Fchsd2, F-BAR and double SH3 domains protein 2 in Mus musculus

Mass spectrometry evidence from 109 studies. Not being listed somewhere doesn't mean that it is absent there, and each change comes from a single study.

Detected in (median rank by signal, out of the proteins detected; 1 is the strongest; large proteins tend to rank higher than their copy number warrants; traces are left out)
• liver sinusoidal endothelial cells; #1300 of 6500 (1 study)
• cortical neurons (Mus musculus with West Nile virus); #1200 of 4800 (1 study)
• spinal cord stem cell cultures; #1200 of 4900 (1 study)
• B cells; #1500 of 6800 (2 studies)
• liver endothelial cells; #1400 of 4100 (1 study)
• activated B cells; #2200 of 7800 (2 studies, 1900 to 2600)
• kidney glomerulus; #2500 of 8800 (1 study)
• fetal liver HSPCs; #1700 of 3800 (1 study)
• glomerular endothelial cells; #1800 of 4000 (1 study)
• glomeruli; #2800 of 9700 (1 study)
• spleen B cells; #2200 of 5900 (2 studies, 1900 to 2600)
• mesangial cells; #1700 of 3500 (1 study)
• Th17 cells; #2400 of 6000 (1 study)
• osteoclasts; #1900 of 3400 (1 study)
• cortical neurons; #2600 of 5800 (6 studies, 1200 to 3700)
• midbrain; #2500 of 5100 (1 study)
• podocytes; #2100 of 3500 (1 study)
• colon epithelial cells; #3100 of 7300 (2 studies, 2100 to 4000)
• primary neurons; #3500 of 9200 (1 study)
• blood progenitor cells; #3400 of 8300 (1 study)
• glomerulus; #2900 of 6300 (3 studies, 2900 to 5600)
• striatum; #3100 of 7000 (2 studies, 2800 to 3500)
• MutuDC cells; #3100 of 6400 (1 study)
• thalamus; #3600 of 8800 (1 study)
• B16-F10 cells; #3400 of 7400 (1 study)
• intestinal crypts; #2700 of 4100 (1 study)
• Hoxb8 progenitor cells; #3000 of 4800 (1 study)
• hippocampal neurons; #3900 of 8000 (1 study)
• left ventricle; #3000 of 4900 (1 study)
• hypothalamus; #3700 of 7100 (3 studies, 3000 to 4900)
• lung adenocarcinoma cells; #3200 of 5500 (1 study)
• bEnd.3 cells; #3300 of 5300 (2 studies, 2800 to 3800)
• hippocampus; #4000 of 7700 (3 studies, 1700 to 4400)
• Th2 cells; #3900 of 7200 (1 study)
• embryonic cerebral cortex; #3400 of 5300 (1 study)
• mini-oocytes; #3700 of 6000 (1 study)
• thoracic aorta; #4200 of 7900 (1 study)
• microglia; #4000 of 6700 (6 studies, 2300 to 4500)
• nucleus accumbens; #3600 of 5400 (1 study)
• marginal zone B cells; #3400 of 4900 (1 study)
• splenic marginal zone B cells; #3400 of 4900 (1 study)
• spinal cord; #4100 of 6900 (1 study)
• late 2-cell embryo; #3600 of 5200 (2 studies, 3500 to 3600)
• kidney; #4400 of 7900 (3 studies, 2400 to 5200)
• cerebral cortex; #3800 of 5700 (2 studies, 1900 to 5600)
• liver; #4300 of 7300 (9 studies, middle half 3800 to 4600)
• brain; #4500 of 7700 (8 studies, middle half 3600 to 4700)
• cultured microglia; #4300 of 7000 (1 study)
• lung fibroblasts; #4400 of 7100 (1 study)
• embryo head; #4500 of 7400 (1 study)
• spleen; #4900 of 8300 (5 studies, 2100 to 5600)
• intestine; #4800 of 7800 (2 studies, 4700 to 4900)
• CD4+ T cells; #4800 of 7100 (1 study)
• ML-1 cells; #4800 of 7100 (1 study)
• CD8+ T cells; #4900 of 7200 (2 studies, 4700 to 5100)
• BV-2 cells; #5200 of 8100 (1 study)
• spinal cord macrophages; #5300 of 8400 (1 study)
• testis; #5700 of 9600 (2 studies, 4500 to 6900)
• lung; #5300 of 8400 (3 studies, 4600 to 5400)
• forebrain; #5100 of 7600 (1 study)
• large intestine; #5000 of 7300 (1 study)

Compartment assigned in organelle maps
• plasma membrane; cortical neurons, primary neurons

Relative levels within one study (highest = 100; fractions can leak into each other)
• dorsal spinal cord 100, dorsal root ganglion 27, sciatic nerve 21

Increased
• anti-CD40 + IL-4 (40 h) vs naive [B cells purified from lymph nodes of adult C57BL/6 mice]: 1.5x (n=3)
• T-cadherin siRNA vs control siRNA [C2C12 mouse myotubes]: 2x (n=4)
• CD3/CD28 activation for 48 h vs non-stimulated, empty vector [primary CD4+ T cells from mice transduced with an empty vector]: 1.6x (n=4)
• CpG vs mock [MutuDC dendritic cell line from mouse]: 2.5x (n=3)
• zygotene vs leptotene spermatocytes [sorted male germ cells from mouse testis]: 2.1x (n=3)
• early diplotene vs late pachytene spermatocytes [sorted male germ cells from mouse testis]: 1.7x (n=3)

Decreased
• activated vs naive [primary B cells from mouse lymph nodes]: 2.1x (n=3)
• anti-IgM (40 h) vs naive [B cells purified from lymph nodes of adult C57BL/6 mice]: 3.9x (n=3)
• anti-IgM + anti-CD40 (40 h) vs naive [B cells purified from lymph nodes of adult C57BL/6 mice]: 3.4x (n=3)
• anti-IgM + anti-CD40 + IL-4 (40 h) vs naive [B cells purified from lymph nodes of adult C57BL/6 mice]: 2.2x (n=3)
• methyl beta-cyclodextrin (6 h) vs vehicle [membrane fraction of bone marrow cells from INR leukemic mice cultured ex vivo]: 1.8x (n=3)
• 4 weeks vs 1 week of age [brain of C57BL/6J mice]: 2.5x (n=9)
• wild-type C. rodentium-attached cells (6 dpi) vs uninfected [EpCAM+ colonic epithelial cells sorted from distal colon of C57BL/6 mice]: 1.5x (n=3)
• CRM12 C. rodentium-attached cells (6 dpi) vs uninfected [EpCAM+ colonic epithelial cells sorted from distal colon of C57BL/6 mice]: 1.8x (n=3)
• 6-AN/Cys@ZIF-8 (24 h) vs untreated [mouse Hepa1-6 hepatoma cells]: 1.7x (n=4)
• wild-type Citrobacter rodentium infection vs uninfected [intestinal epithelial cells isolated from the colon of mice]: 1.3x (n=2)
• Neisseria OMVs (50 µg/mL, 24 h) vs PBS [mouse macrophages in culture]: 6.1x (n=3)
• APP NL-G-F knock-in vs wild type, 12 months old [CD11b-positive microglia isolated from cerebrum of mice]: 2.4x (n=3)

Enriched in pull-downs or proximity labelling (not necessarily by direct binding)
• Anxa1-Cre APEX2 pull-down vs Cre-negative control, Lrrk2 G2019S vehicle [streptavidin pull-downs of APEX2-biotinylated proteins from the striatum of adult mice with Anxa1-Cre-targeted dopamine axons]: quantified only in G2019S vehicle (n=3)
• Anxa1-Cre APEX2 pull-down vs Cre-negative control, Lrrk2 G2019S vehicle [streptavidin pull-downs of APEX2-biotinylated proteins from the substantia nigra pars compacta of adult mice with Anxa1-Cre-targeted dopamine neurons]: quantified only in G2019S vehicle (n=3)

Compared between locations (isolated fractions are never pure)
• dorsal spinal cord vs dorsal root ganglia [Mus musculus]: 3.7x higher (n=6)
• kidney vs brain [Mus musculus]: 1.6x lower (n=2)

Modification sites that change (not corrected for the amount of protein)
• S644 phosphorylation (Q3USJ8): insulin stimulation vs no insulin, both untreated [3T3-L1 adipocytes differentiated in culture from fibroblasts]: 2.2x higher (n=4)
• S644 phosphorylation (Q3USJ8): insulin (100 nM, 10 min) vs no insulin, in control cells [mouse 3T3-L1 adipocytes differentiated in culture]: 1.6x higher (n=6)
• S644 phosphorylation (Q3USJ8): insulin (100 nM, 10 min) vs no insulin, in dexamethasone-treated cells [mouse 3T3-L1 adipocytes differentiated in culture]: 1.6x higher (n=4)
• S644 phosphorylation (Q3USJ8): insulin (100 nM, 10 min) vs no insulin, in MPQ-treated cells [mouse 3T3-L1 adipocytes differentiated in culture]: 1.5x higher (n=4)
• S644 phosphorylation (Q3USJ8): dexamethasone vs untreated, both insulin-stimulated [mouse 3T3-L1 adipocytes differentiated in culture]: 2.1x lower (n=4)
• S644 phosphorylation (Q3USJ8): dexamethasone vs untreated, both unstimulated [mouse 3T3-L1 adipocytes differentiated in culture]: 2x lower (n=4)
• S644 phosphorylation (Q3USJ8): ruxolitinib and EPO vs EPO alone, wild-type JAK2 [mouse Ba/F3 pro-B cells expressing JAK2]: 2.6x lower (n=4)
• S644 phosphorylation (Q3USJ8): quizartinib (24 h) vs untreated [mouse Ba/F3 cells expressing FLT3-ITD with the insertion in the juxtamembrane domain]: 1.8x lower (n=4)
• S644 phosphorylation (Q3USJ8): high KCl (56 mM, 5 min) vs low KCl (5.6 mM, 5 min) [cultured hippocampal neurons from mouse embryos (DIV21)]: 1.5x lower (n=4)
• S644 phosphorylation (Q3USJ8): pilocarpine-induced status epilepticus vs mock treatment, both 24 h after, diazepam given to both [hippocampus of adult male C57BL/6N mice]: 1.3x higher (n=4)
• S646 phosphorylation (Q3USJ8): insulin stimulation vs no insulin, both untreated [3T3-L1 adipocytes differentiated in culture from fibroblasts]: 1.8x higher (n=4)
• S646 phosphorylation (Q3USJ8): insulin (100 nM, 10 min) vs no insulin, in control cells [mouse 3T3-L1 adipocytes differentiated in culture]: 1.5x higher (n=6)
• S646 phosphorylation (Q3USJ8): insulin (100 nM, 10 min) vs no insulin, in MPQ-treated cells [mouse 3T3-L1 adipocytes differentiated in culture]: 1.7x higher (n=4)
• S646 phosphorylation (Q3USJ8): insulin (100 nM, 10 min) vs no insulin, in antimycin A-treated cells [mouse 3T3-L1 adipocytes differentiated in culture]: 1.7x higher (n=4)
• S646 phosphorylation (Q3USJ8): chronic insulin vs untreated, both insulin-stimulated [mouse 3T3-L1 adipocytes differentiated in culture]: 1.5x lower (n=4); this study has 2 more such comparisons
• S669 phosphorylation (Q3USJ8): insulin stimulation vs no insulin, both untreated [3T3-L1 adipocytes differentiated in culture from fibroblasts]: 4.5x higher (n=4)
• S669 phosphorylation (Q3USJ8): JAK2 V617F vs wild-type JAK2, both untreated [mouse Ba/F3 pro-B cells expressing JAK2]: quantified only in V617F untreated (n=4)
• S681 phosphorylation (Q3USJ8): BCNU and auranofin (2 h) vs untreated, both stimulated with insulin [3T3-L1 adipocytes differentiated in culture from fibroblasts]: 1.6x higher (n=4)
• S681 phosphorylation (Q3USJ8): insulin stimulation vs no insulin, both untreated [3T3-L1 adipocytes differentiated in culture from fibroblasts]: 5.9x higher (n=4)
• S681 phosphorylation (Q3USJ8): insulin (100 nM, 10 min) vs no insulin, in control cells [mouse 3T3-L1 adipocytes differentiated in culture]: 6.8x higher (n=6)
• S681 phosphorylation (Q3USJ8): insulin (100 nM, 10 min) vs no insulin, in TNF-treated cells [mouse 3T3-L1 adipocytes differentiated in culture]: 3.1x higher (n=4)
• S681 phosphorylation (Q3USJ8): insulin (100 nM, 10 min) vs no insulin, in MPQ-treated cells [mouse 3T3-L1 adipocytes differentiated in culture]: 5.5x higher (n=4)
• S681 phosphorylation (Q3USJ8): insulin (100 nM, 10 min) vs no insulin, in antimycin A-treated cells [mouse 3T3-L1 adipocytes differentiated in culture]: 4.1x higher (n=4); this study has 4 more such comparisons
• S681 phosphorylation (Q3USJ8): day 3 vs day 1 after plating, wild-type Erk1 [mouse NIH3T3 cell clones stably expressing human Erk1]: 2.2x lower (n=3)
• Y659 phosphorylation (Q3USJ8): insulin (100 nM, 10 min) vs no insulin, in control cells [mouse 3T3-L1 adipocytes differentiated in culture]: 3.1x higher (n=6)
• Y659 phosphorylation (Q3USJ8): insulin (100 nM, 10 min) vs no insulin, in dexamethasone-treated cells [mouse 3T3-L1 adipocytes differentiated in culture]: 3.5x higher (n=4)
• Y659 phosphorylation (Q3USJ8): insulin (100 nM, 10 min) vs no insulin, in MPQ-treated cells [mouse 3T3-L1 adipocytes differentiated in culture]: 2.7x higher (n=4)
• Y659 phosphorylation (Q3USJ8): chronic insulin vs untreated, both insulin-stimulated [mouse 3T3-L1 adipocytes differentiated in culture]: 2.2x lower (n=4)
• Y659 phosphorylation (Q3USJ8): dexamethasone vs untreated, both insulin-stimulated [mouse 3T3-L1 adipocytes differentiated in culture]: 1.9x lower (n=4)
• Y659 phosphotyrosine (Q3USJ8): Fgfr2 lacking exon 18 vs full-length Fgfr2 [mouse NMuMG mammary epithelial cells stably expressing the indicated construct]: quantified only in Fgfr2-FL (n=3)
• Y667 phosphorylation (Q3USJ8): insulin (100 nM, 10 min) vs no insulin, in control cells [mouse 3T3-L1 adipocytes differentiated in culture]: 2.3x higher (n=6)
• Y667 phosphorylation (Q3USJ8): insulin (100 nM, 10 min) vs no insulin, in dexamethasone-treated cells [mouse 3T3-L1 adipocytes differentiated in culture]: 4.3x higher (n=4)
• Y667 phosphorylation (Q3USJ8): insulin (100 nM, 10 min) vs no insulin, in TNF-treated cells [mouse 3T3-L1 adipocytes differentiated in culture]: 1.9x higher (n=4)
• Y667 phosphorylation (Q3USJ8): insulin (100 nM, 10 min) vs no insulin, in MPQ-treated cells [mouse 3T3-L1 adipocytes differentiated in culture]: 3.1x higher (n=4); this study has 3 more such comparisons